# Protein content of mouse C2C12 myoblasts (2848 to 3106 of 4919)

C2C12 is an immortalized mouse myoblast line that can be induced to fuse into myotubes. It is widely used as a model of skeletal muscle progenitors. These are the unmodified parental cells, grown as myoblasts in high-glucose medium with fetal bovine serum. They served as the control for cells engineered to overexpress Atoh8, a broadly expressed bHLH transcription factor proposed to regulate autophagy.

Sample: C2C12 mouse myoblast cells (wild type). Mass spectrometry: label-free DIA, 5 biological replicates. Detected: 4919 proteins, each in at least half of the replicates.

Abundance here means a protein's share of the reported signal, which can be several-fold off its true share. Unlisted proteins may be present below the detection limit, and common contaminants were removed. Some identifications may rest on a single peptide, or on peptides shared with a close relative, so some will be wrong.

Leucine-rich repeat protein SHOC-2 (Shoc2): 22 ppm; Protein FAM98A (Fam98a): 22 ppm; Adenylate kinase isoenzyme 6 (Ak6): 22 ppm; SOSS complex subunit B2 (Nabp1/Nabp2): 22 ppm; Mitochondrial inner membrane m-AAA protease component AFG3L1 (Afg3l1): 22 ppm; CDP-diacylglycerol--glycerol-3-phosphate 3-phosphatidyltransferase, mitochondrial (Pgs1): 22 ppm; Calumenin (Calu): 22 ppm; Maestro heat-like repeat-containing protein family member 1 (Mroh1): 22 ppm; Iron-sulfur cluster assembly enzyme ISCU (Iscu): 22 ppm; Large ribosomal subunit protein mL49 (Mrpl49): 22 ppm; Protein N-terminal asparagine amidohydrolase (Ntan1): 22 ppm; Solute carrier family 12 member 3 (Slc12a3): 22 ppm; Serine/threonine-protein kinase RIO2 (Riok2): 22 ppm; Ras-related protein Rab-8A (Rab8a): 22 ppm; Histone deacetylase 3 (Hdac3): 22 ppm; Serine/threonine-protein phosphatase 4 regulatory subunit 2 (Ppp4r2): 22 ppm; Mitotic checkpoint serine/threonine-protein kinase BUB1 beta (Bub1b): 22 ppm; Polymerase delta-interacting protein 3 (Poldip3): 22 ppm; Protein LTV1 homolog (Ltv1): 22 ppm; Nucleolar protein 14 (Nop14): 22 ppm; tRNA (guanine-N(7)-)-methyltransferase non-catalytic subunit WDR4 (Wdr4): 22 ppm; Palmitoyltransferase ZDHHC5 (Zdhhc5): 22 ppm; Anaphase-promoting complex subunit 4 (Anapc4): 22 ppm.
Ufm1-specific protease 2 (Ufsp2): 22 ppm; Coiled-coil domain containing 191 (Ccdc191): 22 ppm; Tyrosine--tRNA ligase, mitochondrial (Yars2): 22 ppm; WD repeat and HMG-box DNA-binding protein 1 (Wdhd1): 22 ppm; B-cell linker protein (Blnk): 22 ppm; UBA-like domain-containing protein 2 (Ubald2): 22 ppm; Steroid receptor RNA activator 1 (Sra1): 22 ppm; Transducin-like enhancer protein 3 (Tle3): 22 ppm; Stonin-2 (Ston2): 22 ppm; Ankyrin repeat and SOCS box protein 6 (Asb6): 22 ppm; Maspardin (Spg21): 22 ppm; CD81 antigen (Cd81): 22 ppm; N(4)-(beta-N-acetylglucosaminyl)-L-asparaginase (Aga): 22 ppm; Large ribosomal subunit protein mL50 (Mrpl50): 22 ppm; N-alpha-acetyltransferase 16, NatA auxiliary subunit (Naa16): 22 ppm; ATPase family, AAA domain containing 2 (Atad2): 22 ppm; Delta(24)-sterol reductase (Dhcr24): 22 ppm; Cytochrome b (Mt-Cyb): 21 ppm; Cytospin-A (Specc1l): 21 ppm; Vacuolar protein sorting-associated protein 51 homolog (Vps51): 21 ppm; Serine/threonine-protein phosphatase 6 regulatory subunit 1 (Ppp6r1): 21 ppm; Galectin-3-binding protein (Lgals3bp): 21 ppm; Protein disulfide-isomerase A5 (Pdia5): 21 ppm.
Histone PARylation factor 1 (Hpf1): 21 ppm; Thymidine kinase, cytosolic (Tk1): 21 ppm; Transmembrane protein 65 (Tmem65): 21 ppm; Cytoplasmic tRNA 2-thiolation protein 2 (Ctu2): 21 ppm; DEP domain-containing mTOR-interacting protein (Deptor): 21 ppm; Magnesium-dependent phosphatase 1 (Mdp1): 21 ppm; Ubiquitin domain-containing protein 2 (Ubtd2/Ubtd1): 21 ppm; Receptor-interacting serine/threonine-protein kinase 1 (Ripk1): 21 ppm; Peroxisomal acyl-coenzyme A oxidase 3 (Acox3): 21 ppm; Rho GTPase-activating protein 18 (Arhgap18): 21 ppm; Complement component receptor 1-like protein (Cr1l): 21 ppm; DNA-directed RNA polymerase I subunit RPA2 (Polr1b): 21 ppm; Eukaryotic translation initiation factor 1 (Eif1): 21 ppm; GRAM domain-containing protein 4 (Gramd4): 21 ppm, seen in 4 of 5; Coiled-coil domain-containing protein 134 (Ccdc134): 21 ppm; Mitochondrial basic amino acids transporter (Slc25a29): 21 ppm; Nucleoporin p58/p45 (Nup58): 21 ppm; TGF-beta-activated kinase 1 and MAP3K7-binding protein 1 (Tab1): 21 ppm; Eukaryotic translation initiation factor 4 gamma, 3 (Eif4g3): 21 ppm; Sentrin-specific protease 3 (Senp3): 21 ppm; Protein-lysine N-trimethyltransferase SMYD5 (Smyd5): 21 ppm; Oxysterol-binding protein-related protein 11 (Osbpl11): 21 ppm; ELMO domain-containing protein 2 (Elmod2): 21 ppm.
Embigin (Emb): 21 ppm; Small ribosomal subunit protein uS15m (Mrps15): 21 ppm; Alanine--tRNA ligase, mitochondrial (Aars2): 21 ppm; Nucleolar complex protein 2 homolog (Noc2l): 21 ppm; Transcriptional repressor p66 alpha (Gatad2a): 21 ppm; RNA polymerase II-associated factor 1 homolog (Paf1): 21 ppm; RNA-binding protein PNO1 (Pno1): 21 ppm; Protein FRG1 (Frg1): 21 ppm; Protein transport protein Sec61 subunit alpha isoform 2 (Sec61a2): 21 ppm, seen in 3 of 5; GSK3B-interacting protein (Gskip): 21 ppm; Dynactin subunit 5 (Dctn5): 21 ppm; Disheveled-associated activator of morphogenesis 1 (Daam1): 21 ppm; Protein NDRG2 (Ndrg2): 21 ppm; Protein VAC14 homolog (Vac14): 21 ppm; Sigma non-opioid intracellular receptor 1 (Sigmar1): 21 ppm; Formylglycine-generating enzyme (Sumf1): 21 ppm; 17S U2 SnRNP complex component HTATSF1 (Htatsf1): 21 ppm; CCN family member 2 (Ccn2): 21 ppm; tRNA (guanine(37)-N(1))-methyltransferase (Trmt5): 21 ppm; ATP-dependent RNA helicase SUPV3L1, mitochondrial (Supv3l1): 21 ppm; WD repeat-containing protein 11 (Wdr11): 21 ppm; Smoothelin (Smtn): 21 ppm; Lysophospholipase D GDPD1 (Gdpd1): 21 ppm.
Cysteine-rich and transmembrane domain-containing protein 1 (Cystm1): 21 ppm; DIS3-like exonuclease 2 (Dis3l2): 21 ppm; Transmembrane protein 19 (Tmem19): 21 ppm; 1,5-anhydro-D-fructose reductase (Akr1e2): 21 ppm; TATA-box-binding protein (Tbp/Tbpl2): 21 ppm; RNA polymerase-associated protein RTF1 homolog (Rtf1): 21 ppm; Short-chain dehydrogenase/reductase 3 (Dhrs3): 21 ppm; MICOS complex subunit MIC13 (Micos13): 21 ppm; Ubiquitin-conjugating enzyme E2 C (Ube2c): 21 ppm; Fructose-2,6-bisphosphatase TIGAR (Tigar): 21 ppm; Phospholipase A and acyltransferase 3 (Plaat3): 21 ppm; Integrator complex subunit 13 (IntS13): 21 ppm; DNA polymerase delta subunit 2 (Pold2): 20 ppm; Synaptotagmin-13 (Syt13): 20 ppm; Tumor necrosis factor alpha-induced protein 2 (Tnfaip2): 20 ppm; Small ribosomal subunit protein uS7m (Mrps7): 20 ppm; Pentatricopeptide repeat-containing protein 2, mitochondrial (Ptcd2): 20 ppm; Protein PRRC1 (Prrc1): 20 ppm; Transmembrane protein 230 (Tmem230): 20 ppm; Bcl-2-like protein 1 (Bcl2l1): 20 ppm; Golgi SNAP receptor complex member 1 (Gosr1): 20 ppm; DNA primase large subunit (Prim2): 20 ppm; KRR1 small subunit processome component homolog (Krr1): 20 ppm.
CCR4-NOT transcription complex subunit 3 (Cnot3): 20 ppm; Leucine-rich repeat-containing protein 58 (Lrrc58): 20 ppm; E3 ubiquitin-protein ligase listerin (Ltn1): 20 ppm; F-box-like/WD repeat-containing protein TBL1X (Tbl1x): 20 ppm; Cytochrome b-c1 complex subunit 10 (Uqcr11): 20 ppm; ATP-binding cassette sub-family C member 4 (Abcc4): 20 ppm; Coiled-coil-helix-coiled-coil-helix domain-containing protein 5 (Chchd5): 20 ppm; Luc7-like protein 3 (Luc7l3): 20 ppm; Polycomb protein EED (Eed): 20 ppm; Exosome complex component RRP4 (Exosc2): 20 ppm; Cytosolic Fe-S cluster assembly factor NUBP1 (Nubp1): 20 ppm; rRNA methyltransferase 3, mitochondrial (Mrm3): 20 ppm; NAD kinase 2, mitochondrial (Nadk2): 20 ppm, seen in 4 of 5; Ubiquitin-conjugating enzyme E2 E1 (Ube2e1/Ube2e3/Ube2e2): 20 ppm; Deoxyhypusine synthase (Dhps): 20 ppm; Ceramide synthase 2 (Cers2): 20 ppm, seen in 4 of 5; Thiopurine S-methyltransferase (Tpmt): 20 ppm; Rho guanine nucleotide exchange factor 40 (Arhgef40): 20 ppm; E3 ubiquitin-protein ligase TRIM33 (Trim33): 20 ppm; NADH dehydrogenase [ubiquinone] 1 alpha subcomplex subunit 5 (Ndufa5): 20 ppm; Ubiquilin-4 (Ubqln4): 20 ppm; Centromere protein A (Cenpa): 20 ppm, seen in 4 of 5; Regulatory-associated protein of mTOR (Rptor): 20 ppm.
Myeloid differentiation primary response protein MyD88 (Myd88): 20 ppm; Nuclear factor NF-kappa-B p105 subunit (Nfkb1): 20 ppm; E3 ubiquitin-protein ligase PPP1R11 (Ppp1r11): 20 ppm; Neutral cholesterol ester hydrolase 1 (Nceh1): 20 ppm; Protein-L-isoaspartate O-methyltransferase domain-containing protein 1 (Pcmtd1): 20 ppm; Proline-rich AKT1 substrate 1 (Akt1s1): 20 ppm; RIMS-binding protein 3 (Rimbp3): 20 ppm; E3 ubiquitin-protein ligase RNF114 (Rnf114): 20 ppm; Tetratricopeptide repeat protein 4 (Ttc4): 20 ppm; WASH complex subunit 1 (Washc1): 20 ppm; Mitochondrial disaggregase (Clpb): 20 ppm; Vascular cell adhesion protein 1 (Vcam1): 20 ppm; Tetraspanin-31 (Tspan31): 20 ppm; Low density lipoprotein receptor-related protein 8, apolipoprotein e receptor (Lrp8): 20 ppm; Axin interactor, dorsalization-associated protein (Aida): 20 ppm; DNA polymerase delta subunit 3 (Pold3): 20 ppm; ER degradation-enhancing alpha-mannosidase-like protein 3 (Edem3): 20 ppm; Pleckstrin homology-like domain family A member 1 (Phlda1): 20 ppm; YTH domain-containing family protein 1 (Ythdf1): 20 ppm; Esterase OVCA2 (Ovca2): 20 ppm; LIM domain-binding protein 3 (Ldb3): 20 ppm; Phosphoinositide 3-kinase regulatory subunit 4 (Pik3r4): 20 ppm; Exocyst complex component 2 (Exoc2): 20 ppm.
Mannosyl-oligosaccharide glucosidase (Mogs): 20 ppm; Ras-related protein Rab-12 (Rab12): 20 ppm; TSC22 domain family protein 2 (Tsc22d2): 20 ppm; Cytochrome c oxidase assembly factor 7 (Coa7): 20 ppm; Heat shock 70 kDa protein 13 (Hspa13): 20 ppm; SR-related and CTD-associated factor 4 (Scaf4): 20 ppm; G-protein coupled receptor 39 (Gpr39): 20 ppm; TBC1 domain family member 9B (Tbc1d9b): 20 ppm; 3-ketodihydrosphingosine reductase (Kdsr): 20 ppm; Cytokine-like nuclear factor N-PAC (Glyr1): 20 ppm; Pre-mRNA-splicing factor RBM22 (Rbm22): 20 ppm; SRA stem-loop-interacting RNA-binding protein, mitochondrial (Slirp): 19 ppm; Protein SAAL1 (Saal1): 19 ppm; CD9 antigen (Cd9): 19 ppm; FH1/FH2 domain-containing protein 1 (Fhod1): 19 ppm; ADP-ribosylhydrolase ARH3 (Adprs): 19 ppm; DNA excision repair protein ERCC-6-like (Ercc6l): 19 ppm; NHL repeat-containing protein 2 (Nhlrc2): 19 ppm; Geranylgeranyl transferase type-1 subunit beta (Pggt1b): 19 ppm; Cell adhesion molecule 4 (Cadm4): 19 ppm; Spermatogenesis-associated serine-rich protein 2 (Spats2): 19 ppm; Alpha-ketoglutarate dehydrogenase component 4 (Kgd4): 19 ppm; Intersectin-2 (Itsn2): 19 ppm.
Echinoderm microtubule-associated protein-like 4 (Eml4): 19 ppm; COP9 signalosome complex subunit 7b (Cops7b): 19 ppm; Zinc finger RNA-binding protein (Zfr): 19 ppm; Deoxynucleotidyltransferase terminal-interacting protein 2 (Dnttip2): 19 ppm; H(+)/Cl(-) exchange transporter 7 (Clcn7): 19 ppm; Rho GTPase-activating protein 5 (Arhgap5): 19 ppm; Probable RNA polymerase II nuclear localization protein SLC7A6OS (Slc7a6os): 19 ppm; Kelch-like ECH-associated protein 1 (Keap1): 19 ppm; Cold-inducible RNA-binding protein (Cirbp): 19 ppm; LanC-like protein 2 (Lancl2): 19 ppm; Vitamin K epoxide reductase complex subunit 1 (Vkorc1): 19 ppm; HAUS augmin-like complex, subunit 6 (Haus6): 19 ppm; IQ motif containing GTPase activating protein 3 (Iqgap3): 19 ppm; Dynein axonemal assembly factor 10 (Dnaaf10): 19 ppm; Pre-mRNA-splicing regulator WTAP (Wtap): 19 ppm; Thiosulfate sulfurtransferase (Tst): 19 ppm; PTB domain-containing engulfment adapter protein 1 (Gulp1): 19 ppm; WD repeat-containing protein 81 (Wdr81): 19 ppm; Phosphopantothenate--cysteine ligase (Ppcs): 19 ppm; ATP-binding cassette sub-family B member 10, mitochondrial (Abcb10): 19 ppm; SWI/SNF-related matrix-associated actin-dependent regulator of chromatin subfamily D member 2 (Smarcd2): 19 ppm; tRNA-splicing endonuclease subunit Sen15 (Tsen15): 19 ppm; FYVE and coiled-coil domain-containing protein 1 (Fyco1): 19 ppm.
Signal transducer and activator of transcription (Stat2): 19 ppm; Immunity-related GTPase family Q protein (Irgq): 19 ppm; G-rich sequence factor 1 (Grsf1): 19 ppm, seen in 3 of 5; Poliovirus receptor (Pvr): 19 ppm; Prolactin-2C2 (Prl2c2/Prl2c3): 19 ppm; ATP-dependent translocase ABCB1 (Abcb1b): 19 ppm; E3 ubiquitin/ISG15 ligase TRIM25 (Trim25): 19 ppm; Ribosome biogenesis protein SLX9 homolog (Slx9): 19 ppm; ATP-dependent RNA helicase DDX50 (Ddx50): 19 ppm; Integrator complex subunit 8 (Ints8): 19 ppm; Dehydrogenase/reductase SDR family member 7 (Dhrs7): 19 ppm; Sister chromatid cohesion protein PDS5 homolog B (Pds5b): 19 ppm; DDB1- and CUL4-associated factor 13 (Dcaf13): 19 ppm; CDGSH iron-sulfur domain-containing protein 2 (Cisd2): 19 ppm; Disco-interacting protein 2 homolog B (Dip2b): 19 ppm; H/ACA ribonucleoprotein complex subunit 3 (Nop10): 19 ppm; Cell cycle control protein 50A (Tmem30a): 19 ppm, seen in 3 of 5; Probable inactive tRNA-specific adenosine deaminase-like protein 3 (Adat3): 19 ppm; CTTNBP2 N-terminal-like protein (Cttnbp2nl): 19 ppm; Homeobox protein Rhox5 (Rhox5): 19 ppm; Uracil phosphoribosyltransferase homolog (Uprt): 19 ppm; YTH domain-containing family protein 2 (Ythdf2): 19 ppm; Armadillo repeat-containing protein 8 (Armc8): 19 ppm.
Zinc finger C3HC-type protein 1 (Zc3hc1): 19 ppm; Insulin-like growth factor-binding protein 5 (Igfbp5): 19 ppm; Large ribosomal subunit protein mL48 (Mrpl48): 19 ppm; Double-stranded RNA-binding protein Staufen homolog 2 (Stau2): 19 ppm; Biogenesis of lysosome-related organelles complex 1 subunit 1 (Bloc1s1): 19 ppm; Ubiquitin carboxyl-terminal hydrolase MINDY-1 (Mindy1): 19 ppm; NADH dehydrogenase [ubiquinone] iron-sulfur protein 4, mitochondrial (Ndufs4): 19 ppm; Huntingtin-interacting protein K (Hypk): 19 ppm; Midasin (Mdn1): 19 ppm; Dedicator of cytokinesis protein 11 (Dock11): 19 ppm; Trafficking protein particle complex subunit 12 (Trappc12): 19 ppm; Ras-related protein Rab-5A (Rab5a): 18 ppm; tRNA (guanine(27)-N(2))-dimethyltransferase (Trmt1l): 18 ppm; NADH dehydrogenase [ubiquinone] flavoprotein 3, mitochondrial (Ndufv3): 18 ppm; Protein deacetylase HDAC6 (Hdac6): 18 ppm; Activity-dependent neuroprotector homeobox protein (Adnp): 18 ppm; Cyclin-dependent kinase inhibitor 1B (Cdkn1b): 18 ppm; Apoptosis-stimulating of p53 protein 2 (Tp53bp2): 18 ppm; Snf2-related CREBBP activator protein (Srcap): 18 ppm; Transmembrane protein 87A (Tmem87a): 18 ppm; Host cell factor 2 (Hcfc2): 18 ppm; THO complex subunit 3 (Thoc3): 18 ppm; Serine/threonine-protein kinase TAO2 (Taok2): 18 ppm.
Protein diaphanous homolog 3 (Diaph3): 18 ppm; Alpha-galactosidase A (Gla): 18 ppm; Palmitoyltransferase ZDHHC13 (Zdhhc13): 18 ppm; Receptor expression-enhancing protein 4 (Reep4): 18 ppm, seen in 4 of 5; U5 small nuclear ribonucleoprotein TSSC4 (Tssc4): 18 ppm; Pantothenate kinase 3 (Pank3): 18 ppm.